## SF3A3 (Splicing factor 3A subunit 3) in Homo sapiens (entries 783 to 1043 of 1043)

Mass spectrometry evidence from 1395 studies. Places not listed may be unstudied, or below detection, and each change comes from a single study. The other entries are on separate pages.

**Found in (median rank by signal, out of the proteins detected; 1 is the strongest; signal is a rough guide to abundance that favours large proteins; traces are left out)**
skeletal muscle	rank 2900 of 4200 (3 studies, 1700 to 3400)
cerebral cortex	rank 3400 of 5500 (4 studies, 1900 to 3600)
2-cell embryo	rank 3700 of 6100 (1 study)
Mast97 cells	rank 4800 of 8700 (1 study)
KCNR cells	rank 4900 of 8700 (1 study)
MAST109 cells	rank 4900 of 8700 (1 study)

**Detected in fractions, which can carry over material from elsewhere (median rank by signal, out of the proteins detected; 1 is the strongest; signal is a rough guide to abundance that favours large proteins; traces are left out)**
JEG-3 cells, extracellular vesicles	rank 26 of 1600 (1 study)
T47D cells, mitochondria	rank 100 of 2100 (1 study)
HEK293F cells, nucleus	rank 160 of 5100 (1 study)
RPE1 cells, chromatin	rank 160 of 4600 (1 study)
coronary artery endothelial cells, nucleus	rank 89 of 1200 (1 study)
KBM-7 cells, chromatin	rank 170 of 3200 (1 study)
HEK293 cells, chromatin	rank 210 of 4500 (1 study)
HAP1 cells, nucleus	rank 160 of 2400 (1 study)
BEAS-2B cells, nucleus	rank 200 of 3600 (1 study)
HL-60 cells, nucleus	rank 120 of 1300 (1 study)
U2OS cells, chromatin	rank 220 of 3600 (2 studies, 100 to 330)
fibroblasts, nucleus	rank 300 of 6600 (1 study)
fibroblasts, nucleus (Homo sapiens with Murine respirovirus)	rank 300 of 6600 (1 study)
HEK293 cells, Sarkosyl-soluble fraction	rank 220 of 3300 (1 study)
HEK293 cells, nucleoplasm	rank 230 of 3700 (2 studies, 210 to 260)
rhabdomyosarcoma cells, membranes	rank 280 of 4500 (1 study)
foreskin fibroblasts, nucleus	rank 280 of 4500 (1 study)
JEG-3 cells, extracellular vesicles (Homo sapiens with Zika virus)	rank 170 of 1600 (1 study)
Jurkat cells, nucleus	rank 190 of 1900 (1 study)
MDA-MB-231 cells, mitochondria	rank 210 of 2100 (1 study)
REH cells, nucleus	rank 170 of 1400 (1 study)
pancreatic cancer cell lines, nucleus	rank 250 of 2800 (1 study)
MDA-MB-231 cells, nucleus	rank 320 of 4600 (1 study)
MCF-12F cells, mitochondria	rank 220 of 2100 (1 study)
SU-DHL-5 cells, chromatin	rank 280 of 3400 (1 study)
U2OS cells, microtubule-enriched residue	rank 280 of 2800 (1 study)
naive pluripotent stem cells, chromatin	rank 400 of 5600 (1 study)
BLaER1 cells, chromatin	rank 380 of 4800 (1 study)
HCT116 cells, nucleus	rank 320 of 3100 (4 studies, 140 to 530)
apoptotic bodies, extracellular vesicles	rank 280 of 2200 (1 study)
HEK293 cells, nucleus	rank 230 of 1200 (1 study)
Huh7 cells, nucleus	rank 450 of 4200 (1 study)
fibroblasts, mitochondria	rank 340 of 2300 (1 study)
MDS-L cells, nucleus	rank 350 of 2400 (1 study)
NGP cells, plasma membrane	rank 550 of 5500 (1 study)
K562 cells, NP-40-soluble fraction	rank 550 of 5400 (1 study)
K562 cells, lysosomal insoluble fraction	rank 470 of 3600 (1 study)
U2OS cells, nucleus	rank 390 of 2300 (2 studies, 300 to 480)
AC16 cells, extracellular vesicles	rank 370 of 2000 (1 study)
HEK293 cells, soluble fraction	rank 560 of 4300 (1 study)
A549 cells, nucleus	rank 330 of 1500 (1 study)
HCT116 cells, cytoplasm	rank 490 of 3200 (1 study)
HEK293T cells, microsomes	rank 680 of 6400 (1 study)
KU812 cells, RNA-binding proteome	rank 330 of 1400 (1 study)
pancreatic cancer cells, culture medium	rank 320 of 1300 (1 study)
NCI-H2081 cells, culture medium	rank 340 of 1400 (1 study)
kidney organoids, cellular fraction	rank 590 of 4100 (1 study)
MIA PaCa-2 cells, membranes	rank 450 of 2300 (1 study)
kidney organoids, extracellular matrix	rank 570 of 3500 (1 study)
IMR-90 cells, soluble fraction	rank 840 of 7100 (1 study)
OE21 cells, culture medium	rank 350 of 1200 (1 study)
HEK293T cells, mitochondria	rank 520 of 2700 (1 study)
HCT116 cells, culture medium	rank 500 of 2500 (1 study)
breast cancer cell lines, culture medium	rank 400 of 1500 (1 study)
Jurkat cells, extracellular vesicles	rank 580 of 3100 (2 studies, 270 to 900)
MIA PaCa-2 cells, culture medium	rank 540 of 2600 (2 studies, 510 to 580)
HEK293T cells, FUS droplets	rank 520 of 2400 (1 study)
BxPC-3 cells, culture medium	rank 540 of 2600 (1 study)
brain microvascular endothelial cells, culture medium	rank 440 of 1700 (1 study)
iPSC-derived cardiac fibroblast matrix, decellularized extracellular matrix	rank 810 of 5700 (1 study)
SUIT-2 cells, culture medium	rank 490 of 1900 (1 study)
KM12L4a cells, culture medium	rank 590 of 2700 (1 study)
HCC4018 cells, culture medium	rank 440 of 1500 (1 study)
HEK293 cells, exported nanoparticle-condensate complexes	rank 580 of 2500 (1 study)
HCT116 cells, mitochondria	rank 630 of 2700 (1 study)
PC-3 cells, membranes	rank 820 of 4600 (1 study)
NCCIT cells, membranes	rank 730 of 3400 (1 study)
HNSCC cell lines, culture medium	rank 700 of 3000 (1 study)
engineered vascular tissue, ECM-enriched extract (guanidine)	rank 1200 of 7800 (1 study)
HEK293 cells, cytosol	rank 780 of 3500 (1 study)
KG-1a cells, SMA-resistant membranes	rank 690 of 2700 (1 study)
pancreatic ductal adenocarcinoma cells, secretome	rank 740 of 3100 (1 study)
MCF-7 cells, extracellular vesicles	rank 620 of 2100 (1 study)
HD-MB03 cells, nucleus	rank 630 of 2200 (1 study)
MEG-01 cells, secretome	rank 660 of 2300 (1 study)
glioblastoma cells, mitochondria-associated membranes	rank 1200 of 7500 (1 study)
pancreatic cancer cell lines, cell surface	rank 820 of 3600 (1 study)
C-33 A cells, cytoplasm	rank 670 of 2300 (1 study)
BV-173 cells, cell surface	rank 700 of 2500 (1 study)
HEK293F cells, cytosol	rank 760 of 2900 (1 study)
engineered vascular tissue, soluble extract	rank 1300 of 8100 (1 study)
pancreatic cancer cell lines, culture medium	rank 930 of 4100 (1 study)
AMO-1 cells, cell surface	rank 800 of 3000 (2 studies, 760 to 840)
fetal cortex cerebroids, cellular CHAPS-soluble fraction	rank 770 of 2700 (1 study)
HEK293 cells, mitochondria	rank 980 of 4200 (1 study)
KE-37 cells, centrosomes	rank 830 of 3000 (1 study)
HCT116 cells, membranes	rank 950 of 3800 (1 study)
PANC-1 cells, culture medium	rank 840 of 2800 (1 study)
H1299 cells, nuclear inclusions	rank 940 of 3300 (1 study)
colorectal cancer cell lines, culture medium	rank 1100 of 4100 (1 study)
HUVEC, culture medium	rank 930 of 3100 (1 study)
HEK293F cells, cytoplasm	rank 1300 of 5700 (1 study)
lung cancer cell lines, culture medium	rank 1100 of 4100 (1 study)
cerebral cortex, microvessels	rank 1400 of 6100 (1 study)
16HBE14o- cells, microvesicles	rank 1100 of 3800 (1 study)
LS1034 cells, culture medium	rank 1400 of 5700 (1 study)
SW480 cells, culture medium	rank 1400 of 5100 (1 study)
HBEC34-KT cells, culture medium	rank 1500 of 5000 (1 study)
Huh7 cells, cytoplasm	rank 1700 of 5700 (1 study)
A549 cells, early endosomes (Homo sapiens with Influenza A virus)	rank 2100 of 7400 (1 study)

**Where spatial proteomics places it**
nucleus	U2OS cells, NCI-H1568 cells, NCI-H1975 cells, NCI-H2009 cells, NCI-H727 cells, liver, HEK293 cells, SGBS adipocytes, SGBS preadipocytes, THP-1 cells, iNeurons, HCT116 cells, CFBE41o- cells

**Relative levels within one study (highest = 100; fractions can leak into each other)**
bone cancer cell lines 100, endometrium cancer cell lines 86, upper aerodigestive tract cancer cell lines 73, esophagus cancer cell lines 73, down to thyroid cancer cells 43
induced pluripotent stem cells 100, neural progenitor cells 88, cortical neurons 41
BV-173 cells cell surface 100, REH cells cell surface 85, EBV B lymphoblastoid cells cell surface 73, BEL-1 cells cell surface 71, down to SEM cells cell surface 32
KYSE-270 cells 100, SU.86.86 cells 87, COR-L24 cells 82, TT cells 46
2102Ep cells 100, embryonic stem cells 94, foreskin fibroblasts 48
fractions of trophectoderm stem cells: whole 100, nanovesicles 26
stromal vascular fraction 100, white adipose tissue 66, adipocytes 38
MIA PaCa-2 cells 100, HPAC cells 93, Panc 10.05 cells 85, SW1990 cells 58, down to AsPC-1 cells 39
NCI-H23 cells culture medium 100, NCI-H1975 cells culture medium 57, NCI-H1437 cells culture medium 37
PANC-1 cells 100, PANC-1 and stellate cell co-culture 67, pancreatic stellate cells 22
PANC-1 cells 100, PANC-1 and stellate cell co-culture 78, pancreatic stellate cells 25
fractions of HEK293T cells: microsomes 100, whole 92, SEC61b-positive ER membrane vesicles 49
fractions of MDA-MB-231 cells: large extracellular vesicles 100, small extracellular vesicles 53, blebbisomes 18, motile vesicles 10

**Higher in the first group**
SARS-CoV-2 infection vs mock, in primary human brain astrocytes cultured from healthy cortical tissue: 1.3-fold (n=3)
HIV-1 and SARS-CoV-2 co-infection vs mock, in primary human brain astrocytes cultured from healthy cortical tissue: 1.6-fold (n=3)
triple-negative breast tumor vs matched adjacent non-tumor tissue, in surgically resected breast tissue from patients with triple-negative breast cancer: 1.6-fold (n=9)
day 25 vs day 0 of differentiation, in human cerebral organoids derived from stem cells: 1.3-fold (n=4)
iPSC 201B7 vs parental dermal fibroblasts, in human induced pluripotent stem cells 201B7 vs human dermal fibroblasts HDF1388 in culture: 2.5-fold (n=3)
JC polyomavirus infection (day 14) vs mock infection, in small extracellular vesicles from the supernatant of human iPSC-derived astrocytes: 2.2-fold (n=4)
JC polyomavirus infection (day 21) vs mock infection, in small extracellular vesicles from the supernatant of human iPSC-derived astrocytes: 3.5-fold (n=4)
JC polyomavirus infection (day 28) vs mock infection, in small extracellular vesicles from the supernatant of human iPSC-derived astrocytes: 4.9-fold (n=4)
hepatocellular carcinoma tumor vs adjacent non-tumor tissue, in liver tissue from patients with hepatocellular carcinoma: 1.8-fold (n=124)
lymphocyte-rich hepatocellular carcinoma vs adjacent normal tissue, in formalin-fixed paraffin-embedded liver tissue from patients with hepatocellular carcinoma: 1.7-fold (n=13)
lung adenocarcinoma vs matched adjacent normal lung, in surgically resected lung tissue from lung adenocarcinoma patients: 1.8-fold (n=22)
100 nM crenolanib vs DMSO control, in extracellular vesicles secreted by human MOLM-14 acute myeloid leukemia cells: 1.5-fold (n=3)
10 nM crenolanib plus 50 nM HPI-1 vs DMSO control, in extracellular vesicles secreted by human MOLM-14 acute myeloid leukemia cells: 1.5-fold (n=3)
7 days after wounding vs 1 day after wounding, in full-thickness skin biopsies from leg wounds of healthy older adults: 1.3-fold (n=14)
FB23-2 (8 µM, 24 h) vs DMSO, in patient-derived SU-DIPGXIII diffuse midline glioma cells: 1.5-fold (n=3)
oxaliplatin vs untreated, both with scramble siRNA, in human SW620 colorectal cancer cells: 1.6-fold (n=3)
Pladienolide B (1.5 nM, 48 h) vs untreated, in human SW620 colorectal adenocarcinoma cells: 1.3-fold (n=3)
semantic dementia vs non-demented controls, in laser-microdissected grey matter of temporal cortex from human post-mortem brain: 1.8-fold (n=22)
TNF plus cycloheximide (24 h) vs before treatment, in culture supernatant of human THP-1 cells: 4.1-fold (n=4)
TNF plus Smac mimetic plus IDN-6556 (7 h) vs untreated, in culture supernatant of human U937 cells: 2.5-fold (n=4)

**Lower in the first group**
neurons vs neural progenitor cells, in cortical neurons differentiated from human induced pluripotent stem cells vs neural progenitor cells differentiated from human induced pluripotent stem cells: 2.2-fold (n=6)
cortical organoids (IDMA medium) vs undifferentiated iPSCs, in 10-week cortical organoids differentiated from human induced pluripotent stem cells vs human induced pluripotent stem cells (UCLiOO017-A-1 line): 2.6-fold (n=3)
cortical organoids (BrainPhys medium) vs undifferentiated iPSCs, in 10-week cortical organoids differentiated from human induced pluripotent stem cells vs human induced pluripotent stem cells (UCLiOO017-A-1 line): 7.9-fold (n=3)
120 days of differentiation vs undifferentiated stem cells, in human neocortex-derived neuroepithelial stem cell cultures: 1.5-fold (n=2)
Httex1 72Q vs Httex1 16Q, in urea-soluble insoluble fraction of human HEK293 cells transfected with huntingtin exon 1 constructs: 2.3-fold (n=3)
day 11 vs day 7 of culture, in human hematopoietic stem cells cultured ex vivo: 1.7-fold (n=4)
day 12 of hepatogenic differentiation vs day 0 undifferentiated, in human induced pluripotent stem cells undergoing hepatogenic differentiation: 2.5-fold (n=4)
day 12 of HC3X differentiation vs day 0 undifferentiated, in human induced pluripotent stem cells undergoing hepatogenic differentiation: 2.8-fold (n=4)
day 20 of HC3X differentiation vs day 0 undifferentiated, in human induced pluripotent stem cells undergoing hepatogenic differentiation: 3.2-fold (n=4)
miR-940 overexpression vs control pre-miR transfection, in human HT-1080 fibrosarcoma cells: 1.6-fold (n=4)
ionizing radiation-induced senescence vs proliferating cells, in human hTERT RPE-1 retinal pigment epithelial cells: 2.1-fold (n=4)
day 7 vs day 0 of differentiation, in human imBMEP-A immortalized bone marrow erythroid progenitor cells: 1.5-fold (n=8)
induced hepatocytes vs iPSCs, both control, in induced hepatocytes differentiated from human iPSCs in culture vs human induced pluripotent stem cells: 1.7-fold (n=5)
Ngn2-induced neurons (18 days) vs hiPSCs, in human hiPSC-derived Ngn2-induced neurons vs human hiPSCs: 3.1-fold (n=2)
9 days of differentiation vs undifferentiated iPSCs, in human iPSC-derived NGN2-induced glial-free excitatory neurons (igNeurons) differentiated from iPSCs: 2-fold (n=3)
day 40 neurons vs undifferentiated iPSCs, in human iPSC-derived NGN2-induced glial-free excitatory neurons (igNeurons) differentiated from iPSCs: 6.6-fold (n=3)
day 7 of neuronal induction vs undifferentiated iPSCs, in human iPSC-derived cells carrying doxycycline-inducible NGN2, cultured feeder-free: 1.7-fold (n=3)
day 14 of neuronal induction vs undifferentiated iPSCs, in human iPSC-derived cells carrying doxycycline-inducible NGN2, cultured feeder-free: 2.1-fold (n=3)
day 60 vs day 5 of maturation, wild type, in human iPSC-derived cardiomyocytes: 2.1-fold (n=3)
day 60 vs day 5 of maturation, cTnC D65A mutant, in human iPSC-derived cardiomyocytes: 3-fold (n=3)
iPSC-derived endothelial cells (day 21) vs undifferentiated iPSCs, in human iPSC-derived endothelial cells vs human induced pluripotent stem cells: 1.9-fold (n=3)
day 13 of differentiation vs day 0 iPSCs, in human Ff-I01 iPSCs differentiated into hepatocyte-like cells in 2D culture: 1.5-fold (n=3)
day 17 of differentiation vs day 0 iPSCs, in human Ff-I01 iPSCs differentiated into hepatocyte-like cells in 2D culture: 1.6-fold (n=2)
day 21 of differentiation vs day 0 iPSCs, in human Ff-I01 iPSCs differentiated into hepatocyte-like cells in 2D culture: 2.1-fold (n=3)
ATP6V1E1 knockdown vs non-targeting control, in lysosomes isolated by Lyso-IP from human K562 CRISPRi cells (total lysosomal extract): 2-fold (n=3)
differentiation day 4 (96 h) vs proliferating myoblasts (day -1), in immortalized human KM155C25 skeletal muscle satellite cells: 1.4-fold (n=3)
hepatocellular carcinoma vs intrahepatic cholangiocarcinoma on normal liver, in fresh-frozen tumour tissue from patients with liver or bile duct cancers: 2.7-fold (n=6)
M1 macrophages vs monocytes, in monocyte-derived myeloid cells from healthy human blood donors vs monocytes from healthy human blood donors: 1.7-fold (n=3)
M2 macrophages vs monocytes, in monocyte-derived myeloid cells from healthy human blood donors vs monocytes from healthy human blood donors: 1.6-fold (n=3)
palbociclib (7 days) vs DMSO, in serum-containing medium, in human MDA-MB-231 breast cancer cells: 2.2-fold (n=2)
palbociclib (7 days) vs DMSO, serum-free medium for the last 24 h, in human MDA-MB-231 breast cancer cells: 1.8-fold (n=3)
palbociclib (7 days) vs DMSO, in serum-free culture medium of human MDA-MB-231 breast cancer cells: 1.4-fold (n=3)
formalin-fixed paraffin-embedded vs fresh frozen preservation, in WHO grade I meningioma tumour tissue from patients: 2.1-fold (n=8)
wheldone (1 µM, 24 h) vs DMSO, in human OV231 ovarian cancer cells: 1.5-fold (n=3)
wheldone (1 µM, 24 h) vs DMSO, in human OVCAR3 ovarian cancer cells: 1.5-fold (n=3)
cisplatin-induced drug-resistant cells vs parental, in single human PC3 prostate cancer cells: 1.8-fold (n=72)
day 3 vs day 0 of neuronal induction, 2D culture, in human ReNcell neural stem cells differentiated into neurons: 1.3-fold (n=2)
day 8 vs day 0 of neuronal induction, 2D culture, in human ReNcell neural stem cells differentiated into neurons: 1.7-fold (n=2)
day 18 vs day 0 of neuronal induction, 2D culture, in human ReNcell neural stem cells differentiated into neurons: 2.1-fold (n=2)
day 3 vs day 0 of neuronal induction, 3D culture, in human ReNcell neural stem cells differentiated into neurons: 1.4-fold (n=2); this study has 2 more such comparisons
hypospermatogenesis vs obstructive azoospermia with normal spermatogenesis, in formalin-fixed paraffin-embedded testis biopsies from men with azoospermia: 1.9-fold (n=9)
Sertoli cell only syndrome vs obstructive azoospermia with normal spermatogenesis, in formalin-fixed paraffin-embedded testis biopsies from men with azoospermia: 3.3-fold (n=9)

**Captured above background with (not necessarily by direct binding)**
FLAG-AK2 pull-down vs empty vector pull-down, both SDA crosslinked in cells, in anti-FLAG pull-downs from human 293 cells transfected with FLAG-AK2 vs anti-FLAG pull-downs from human 293 cells transfected with empty vector: 2.1-fold (n=3)
ARNTL pull-down vs IgG, enzalutamide-resistant 42D cells, in RIME pull-downs from human 42D enzalutamide-resistant prostate cancer cells: 3.1-fold (n=4)
anti-PPP4R3B vs IgG, control shRNA, in immunoprecipitates from human 59M ovarian cancer cells: quantified only in ctrl R3B IP (n=3)
DHX15 pull-down vs control IgG, in immunoprecipitates from cultured human cells carrying a control Renilla sgRNA: 44-fold (n=3)
EZH2 pull-down vs IgG control, in anti-EZH2 pull-downs from human DIPG007 diffuse midline glioma cells vs anti-IgG control pull-downs from human DIPG007 diffuse midline glioma cells: quantified only in EZH2 IP (n=3)
BirA*-ALKBH5 pull-down vs BirA* alone, in streptavidin BioID pull-downs from human HEK293 T-REx Flp-In cells: quantified only in ALKBH5 bait (n=3)
BirA*-METTL3 (N-terminal) pull-down vs NLS-BirA*, in streptavidin BioID pull-downs from human HEK293 T-REx Flp-In cells: 2.2-fold (n=4)
ADAR1 p150 EAA mutant bait vs GFP control bait, no interferon, in tagged-bait pull-downs from human Flp-In T-REx 293 cells: 2.4-fold (n=3)
RBM42-APEX2 pull-down vs parental control without APEX2, both etoposide-treated, in streptavidin pull-downs of biotinylated nuclear proteins from human HCT116 cells: quantified only in RBM42-APEX2 etoposide (n=3)
TSR1-GFP pull-down vs untagged control, in anti-GFP pull-downs from human HCT116 cells: 3.8-fold (n=3)
PES1-GFP pull-down vs untagged control, in anti-GFP pull-downs from human HCT116 cells: 4.3-fold (n=5)
RPN11-tag pull-down vs untagged wild-type control, both crosslinked, in streptavidin pull-downs from human HCT116 cells: 2.1-fold (n=2)
RPN11-biotin pull-down vs untagged wild-type control, not crosslinked, in streptavidin pull-downs from human HCT116 cells: 2.1-fold (n=2)
EYA4-APEX vs cytosolic APEX, in APEX proximity-labelling streptavidin pull-downs from human HEK293 cells expressing mu-opioid receptor: 5.6-fold (n=3)
TurboID-SCAPER pull-down vs untagged cells, both with combretastatin A4, in streptavidin pull-downs of biotinylated proteins from human Flp-In T-REx HEK293 cells: 2.1-fold (n=2)
BirA*Flag-tLT330 pull-down vs BirA*Flag alone, in streptavidin pull-downs from human HEK293 cells: 3.6-fold (n=3)
tLT330-BirA*Flag pull-down vs BirA*Flag alone, in streptavidin pull-downs from human HEK293 cells: 3.4-fold (n=3)
TTC33-EGFP pull-down vs non-tagged control, in anti-GFP pull-downs from human HEK293-derived cells: 4.5-fold (n=3)
MBP-TTC33 pull-down vs empty-vector control, in pull-downs from human HEK293 cells: 170-fold (n=2)
hydroxylamine-treated (S-palmitoylated protein enrichment) vs no hydroxylamine control, in acyl-biotin exchange streptavidin pull-downs from human HEK293 cells: 4.4-fold (n=4)
H1.2 pull-down vs beads only, in Strep-tag pull-downs from human HEK293T cell lysate with recombinant H1.2 bait vs Strep-tag pull-downs from human HEK293T cell lysate with no bait protein: 12-fold (n=3)
EGFP-RBM10 pull-down vs EGFP alone, both untreated, in anti-GFP pull-downs from human HEK293T cells expressing EGFP-RBM10 vs anti-GFP pull-downs from human HEK293T cells expressing EGFP: quantified only in RBM10 untreated (n=3)
probe BG135 pull-down vs control beads, in streptavidin bead pull-downs from lysate of human INA-6 myeloma cells: 10-fold (n=3)
MBD3-3xFLAG pull-down vs untagged control pull-down, in anti-FLAG pull-downs from nuclear extract of human induced pluripotent stem cells: quantified only in MBD3-FLAG (n=3)
CDK5RAP2 pull-down vs no-antibody control, DMSO-treated, in centrosome-bait immunoprecipitates from iPSC-derived human neural stem cells (day 15): quantified only in CDK5RAP2 DMSO (n=4)
ARNTL pull-down vs IgG, cells in FBS, in RIME pull-downs from human LNCaP prostate cancer cells: 3-fold (n=4)
ARNTL pull-down vs IgG, cells treated with enzalutamide for 48 h, in RIME pull-downs from human LNCaP prostate cancer cells: 2.7-fold (n=4)
TRIM24 pull-down vs IgG, in RIME pull-downs from human MCF-7 cells: 2.2-fold (n=4)
anti-ER pull-down vs rabbit IgG, both DMSO-treated, in RIME pull-downs from human MCF7 cells: 2.8-fold (n=4)
anti-ER pull-down vs rabbit IgG, both Nutlin-treated, in RIME pull-downs from human MCF7 cells: 2.7-fold (n=4)
SRSF7-GFP pull-down vs GFP alone, both with DMSO-free untreated cells, in anti-GFP pull-downs from human MDA-MB-231 cells expressing SRSF7-GFP vs anti-GFP pull-downs from human MDA-MB-231 cells expressing GFP: 2.3-fold (n=4)
UV crosslinked vs non-crosslinked, in RNA-binding protein eRIC pull-downs from cultured human osteoblasts: 6-fold (n=2)
UV crosslinked vs non-crosslinked, in RNA-binding protein eRIC pull-downs from cultured patient-derived human osteosarcoma cells: 3-fold (n=8)
DUX4-del50 pull-down vs empty vector pull-down, in tandem affinity pull-downs from nuclear extracts of human REH B-cell leukemia cells after 12 h doxycycline induction: quantified only in DUX4-del50 (n=3)
CDK11 pull-down vs rabbit IgG, DMSO-treated cells, in pull-downs from nuclear and chromatin lysates of human THP-1 cells: 16-fold (n=3)
CDK11 pull-down vs rabbit IgG, OTS964-treated cells, in pull-downs from nuclear and chromatin lysates of human THP-1 cells: 9-fold (n=3)
TurboID-TAp53β pull-down vs TurboID alone, in streptavidin pull-downs from human U2OS Flp-In T-REx cells expressing TurboID fusions, induced with tetracycline for 24 h: 3-fold (n=3)
TurboID-Δ133p53α pull-down vs TurboID alone, in streptavidin pull-downs from human U2OS Flp-In T-REx cells expressing TurboID fusions, induced with tetracycline for 24 h: 2.6-fold (n=3)
TurboID-Δ133p53β pull-down vs TurboID alone, in streptavidin pull-downs from human U2OS Flp-In T-REx cells expressing TurboID fusions, induced with tetracycline for 24 h: 2.2-fold (n=3)
MCL1 pull-down vs control IgG, in control siRNA cells, in immunoprecipitates from human U2OS cells: 2-fold (n=3)
MCL1 pull-down vs control IgG, in HUWE1 siRNA cells, in immunoprecipitates from human U2OS cells: 5.4-fold (n=3)

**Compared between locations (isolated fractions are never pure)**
embryonal carcinoma cells vs foreskin fibroblasts, in Homo sapiens: 2.2-fold higher (n=3)
late vs early endosomes, infected without amphotericin B, in Homo sapiens A549 cells: 1.6-fold lower (n=3)
primary adipocytes vs stromal vascular fraction, in Homo sapiens: 2.7-fold lower (n=7)
nucleus vs cytosol, resting cells, in Homo sapiens CD4+ T cells: 4-fold higher (n=3)
isolated cerebral vessels vs bulk cortical tissue, in cortical brain tissue of healthy adult humans: 6.8-fold higher (n=4)
nucleus vs cytoplasm in mock-infected cells, in Homo sapiens cultured cells: 8.9-fold higher (n=4)
supermeres vs extracellular vesicle pellet, 3D culture, in conditioned medium of human DiFi colorectal cancer cells: 7.1-fold higher (n=3)
embryonic stem cells vs foreskin fibroblasts, in Homo sapiens: 2-fold higher (n=3)
foreskin fibroblasts vs H9 embryonic stem cells, in Homo sapiens: 1.4-fold lower (n=3)
foreskin fibroblasts vs HS980 embryonic stem cells, in Homo sapiens: 1.5-fold lower (n=3)
nuclear vs cytoplasmic fraction, mock-infected, in Homo sapiens foreskin fibroblasts: 22-fold higher (n=3)
nuclear fraction vs cytoplasmic fraction, in Homo sapiens HEK293F cells: 11-fold higher (n=4)
HUVECs vs iPSCs, in Homo sapiens: 2.3-fold lower (n=3)
neurites vs somata, wild-type ZNF804A, in Homo sapiens iPSC-derived cortical neurons: 2.4-fold lower (n=5)
100,000 g pellet vs 10,000 g pellet, in extracellular vesicles from conditioned medium of human Jurkat cells: 1.7-fold lower (n=3)
CD44-negative GLAST-negative oligodendrocyte-like cells vs CD44-positive GLAST-positive astrocyte-like cells, in sorted cells of the IDH1-mutant astrocytoma-derived line LGG275 after growth factor withdrawal: 1.5-fold higher (n=3)
low-density vs normal-density neutrophils, both from G-CSF-treated donors, in Homo sapiens: 2.2-fold higher (n=6)
MoVes vs small EVs, in extracellular vesicles from human MDA-MB-231 breast cancer cells: 5-fold lower (n=3)
nucleus vs whole cell input, in human neural stem cells: 1.9-fold higher (n=4)
nucleus vs cytosol, in human neural stem cells: 1.9-fold higher (n=4)
stroma vs tumor epithelium, in Homo sapiens: 1.9-fold lower (n=15)
small extracellular vesicles vs cell lysate, in human SW480 colorectal cancer cells: quantified only in SW480 lysate (n=3)
small membrane-bound remnants vs cell lysate, in human SW480 colorectal cancer cells: quantified only in SW480 lysate (n=3)
small membrane-bound remnants vs cell lysate, in human SW620 colorectal cancer cells: quantified only in SW620 lysate (n=3)
extruded nanovesicles vs whole cell lysate, in Homo sapiens trophectoderm stem cells: 4.6-fold lower (n=5)

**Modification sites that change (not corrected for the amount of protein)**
K489 acetylation (Q12874): HDAC3 knockout with catalytically inactive HDAC3 vs wild type, in human HAP1 cells: 1.4-fold higher (n=3)
S292 phosphorylation (Q12874): 30 min anti-IgM stimulation vs unstimulated, both with DMSO solvent, in human BL-2 Burkitt lymphoma cells: 2-fold higher (n=2)
S295 phosphorylation (Q12874): ARS-1620 (24 h) vs DMSO, in human MIA PaCa-2 pancreatic cancer cells grown in 3D ultra-low adherence culture: 4.5-fold higher (n=3)
S295 phosphorylation (Q12874): MRTX1257 (24 h) vs DMSO, in human MIA PaCa-2 pancreatic cancer cells: 4.6-fold higher (n=4)
S295 phosphorylation (Q12874): vvDD-IL2 vaccinia virus infection vs mock, in human PANC-1 pancreatic carcinoma cells: 2.4-fold higher (n=4)
S295 phosphorylation (Q12874): 1 day vs 0 min of differentiation, in human pluripotent stem cells differentiating into cerebral organoids: 1.7-fold lower (n=4)
S295 phosphorylation (Q12874): TNF (3 h) vs DMSO vehicle, in human U937 cells (control clones): 5.1-fold higher (n=7)
S365 and/or S367 and/or S369 phosphorylation (Q12874): SARS-CoV-2 infection (24 h) vs mock, in human A549-ACE2 cells: 2.1-fold higher (n=3)
S483 phosphorylation (Q12874): vvDD-IL2 vaccinia virus infection vs mock, in human PANC-1 pancreatic carcinoma cells: 2-fold higher (n=4)
T298 and/or S299 phosphorylation (Q12874): okadaic acid vs untreated, in human retinal pigment epithelial cells: 6.8-fold higher (n=3)
T475 phosphorylation (Q12874): USP7 inhibitor (4 h) vs untreated, in human retinal pigment epithelial cells: 1.5-fold higher (n=2)
T475 phosphorylation (Q12874): okadaic acid vs untreated, in human retinal pigment epithelial cells: 2.1-fold higher (n=3)
Y479 phosphorylation (Q12874): 30 min anti-IgM stimulation vs unstimulated, both with DMSO solvent, in human BL-2 Burkitt lymphoma cells: 2.6-fold higher (n=2)